## Ventricular lipids in male mice with transgenic dilated cardiomyopathy versus non-transgenic controls

Male mice with a cardiac-specific transgene that produces dilated cardiomyopathy were compared with non-transgenic males, all on standard chow and sampled at 26 weeks of age. Ventricles were collected after a 6-hour fast and their lipids quantified by targeted LC-MS/MS. The study asked how cardiomyopathy alters plasmalogens, ceramides and other lipid classes.

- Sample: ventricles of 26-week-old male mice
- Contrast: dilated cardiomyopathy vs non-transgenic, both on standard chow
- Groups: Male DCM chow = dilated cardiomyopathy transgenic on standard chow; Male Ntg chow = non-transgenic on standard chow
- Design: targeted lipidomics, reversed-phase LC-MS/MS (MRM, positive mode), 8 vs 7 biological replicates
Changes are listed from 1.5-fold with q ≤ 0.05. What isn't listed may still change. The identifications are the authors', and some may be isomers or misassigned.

Of 510 compounds compared, 76 were higher and 48 lower in “Male DCM chow” than in “Male Ntg chow”.

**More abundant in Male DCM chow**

| name | fold |
| --- | --- |
| PE P-18:1/18:1 | 3.6x |
| PE P-18:1/22:4 | 3.4x |
| PC P-16:0/18:1 | 3.2x |
| PC P-18:1/18:1 | 3.2x |
| PC 42:4 | 2.9x |
| PE 18:0_22:4 | 2.7x |
| PE P-16:0/18:1 | 2.6x |
| PC P-16:0/16:1 | 2.6x |
| PC 18:0_18:1 | 2.5x |
| PC P-16:0/14:0 | 2.4x |
| Cer 18:2;O2/24:1 | 2.2x |
| PE P-16:0/22:4 | 2.2x |
| PE 16:0_18:1 | 2.2x |
| DG 18:0_20:4 | 2.2x |
| SM 42:3 | 2.1x |
| PC P-16:0/16:0 | 2.1x |
| GM3 18:2;O2/24:1 | 2.1x |
| PE 17:0_18:1 | 2.1x |
| PS 36:1 | 2x |
| Cer 17:1;O2/24:1 | 2x |
| PC 18:0_22:4 | 2x |
| Cer 18:1;O2/16:0 | 2x |
| Cer 18:2;O2/23:0 | 1.9x |
| PE P-18:1/18:2 | 1.9x |
| Cer 18:1;O2/24:1 | 1.9x |
| PE P-18:1/20:4 | 1.9x |
| PE O-16:0/20:4 | 1.9x |
| SM 18:1;O2/24:1 | 1.9x |
| PE 18:1_18:1 | 1.9x |
| PE 18:0_18:1 | 1.8x |
| SM 18:1;O2/16:0 | 1.8x |
| PE O-34:1 | 1.8x |
| PE 18:0_20:3 | 1.8x |
| PE P-18:0/22:4 | 1.8x |
| DG 16:0_20:4 | 1.8x |
| PC 38:4 | 1.8x |
| PI 18:0_18:1 | 1.8x |
| PE P-16:0/18:3 | 1.8x |
| PC 17:0_18:1 | 1.8x |
| PC O-42:8 | 1.7x |
| PE 18:0_18:2 | 1.7x |
| PC 20:0_20:4 | 1.7x |
| Cer 18:2;O2/24:0 | 1.7x |
| PE 16:0_16:1 | 1.7x |
| HexCer 18:1;O2/24:1 | 1.7x |
| PC 14:0_16:0 | 1.7x |
| SM 44:3;O2 | 1.7x |
| GM3 18:1;O2/24:1 | 1.7x |
| HexCer 18:1;O2/18:0 | 1.7x |
| PC 18:0_18:2 | 1.7x |
| PC O-34:1 | 1.7x |
| SM 44:2;O2 | 1.7x |
| PS 36:2 | 1.7x |
| SM 18:2;O2/24:0 | 1.7x |
| CE 22:4 | 1.7x |
| Cer 18:1;O/24:1 | 1.7x |
| PE 17:0_18:2 | 1.7x |
| PE P-16:0/20:4 | 1.6x |
| PE 16:1_18:2 | 1.6x |
| PC 18:0_20:4 | 1.6x |
| PC 42:5 | 1.6x |
| PC O-18:1/18:1 | 1.6x |
| SM 17:1;O2/24:1 | 1.6x |
| PS 40:5 | 1.6x |
| PI 18:0_22:4 | 1.6x |
| PE 17:0_20:4 | 1.6x |
| PE 15-MHDA_18:2 | 1.6x |
| FA 20:4 | 1.5x |
| PE P-17:0/20:4 | 1.5x |
| PE O-16:0/22:4 | 1.5x |
| Hex2Cer 18:1;O2/24:1 | 1.5x |
| PC 15-MHDA_18:1 | 1.5x |
| PC 16:1_18:2 | 1.5x |
| SM 43:2;O2 | 1.5x |
| PG 36:1 | 1.5x |
| PE O-18:1/18:2 | 1.5x |

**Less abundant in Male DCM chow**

| compound | fold |
| --- | --- |
| TG 58:10 | 3.7x |
| TG 58:9 | 3.3x |
| LPC 22:6;O | 2.6x |
| PC O-46:8 | 2.4x |
| PC 44:12 | 2.3x |
| TG 58:8 | 2.3x |
| Ubiquinone | 2.2x |
| LPC 22:5 | 2.2x |
| PI 38:6 | 2.2x |
| TG 56:8 | 2.1x |
| PI 18:1_18:2 | 2x |
| PC 38:7 | 2x |
| DG 18:2_22:6 | 2x |
| TG 56:9 | 2x |
| PC 16:0_22:6 | 1.9x |
| PC O-16:0/22:6 | 1.9x |
| LPI 18:2 | 1.9x |
| LPC 17:1 | 1.9x |
| TG 56:7 | 1.8x |
| LPC 22:6 | 1.8x |
| PE O-18:0/22:5 | 1.8x |
| DG 18:1_22:6 | 1.8x |
| PC 15:0_22:6 | 1.8x |
| PC P-16:0/22:6 | 1.7x |
| PC O-44:6 | 1.7x |
| DG 18:1_22:5 | 1.7x |
| PI 18:0_22:6 | 1.7x |
| PC 18:1_22:6 | 1.7x |
| PC 40:8 | 1.7x |
| CE 24:0 | 1.7x |
| LPE 22:6 | 1.7x |
| PC P-38:5 | 1.6x |
| FA 22:5 | 1.6x |
| TG O-54:2 | 1.6x |
| PA 36:3 | 1.6x |
| PC P-18:0/22:6 | 1.6x |
| PI 16:0_16:0 | 1.6x |
| LPC 18:3 | 1.6x |
| LPC P-18:1 | 1.6x |
| LPE P-18:0 | 1.6x |
| LPC P-16:0 | 1.6x |
| PC 42:9 | 1.6x |
| CE 22:0 | 1.6x |
| PC 16:1_22:6 | 1.6x |
| PC O-40:7 | 1.5x |
| PC 15-MHDA_22:6 | 1.5x |
| TG O-54:3 | 1.5x |
| DG 16:0_22:5 | 1.5x |

Higher in DCM hearts are many plasmalogens with 18:1 or 16:0 ether chains, such as PE P-18:1/18:1 and PC P-16:0/18:1, and several ceramides including Cer 18:1;O2/16:0 and Cer 18:1;O2/24:1. Lower are highly polyunsaturated triglycerides (TG 58:8 to 58:10), DHA-containing phospholipids (including the plasmalogen PC P-16:0/22:6) and lysophospholipids, and ubiquinone. Ventricles contain blood and some fat, which may contribute to triglyceride levels.